## Cricetulus griseus I79_015570 Scavenger receptor class B member 1

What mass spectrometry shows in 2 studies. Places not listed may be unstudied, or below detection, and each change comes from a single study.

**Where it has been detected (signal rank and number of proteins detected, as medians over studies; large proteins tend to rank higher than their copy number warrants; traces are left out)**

CHO-K1GS cells | no. 1300 of 4700 (1 study)
CHO-K1 cells | no. 2800 of 4400 (1 study)

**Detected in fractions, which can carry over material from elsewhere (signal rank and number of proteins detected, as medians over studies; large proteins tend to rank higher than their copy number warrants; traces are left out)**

CHO cells, subcellular fractions pooled | no. 750 of 4600 (1 study)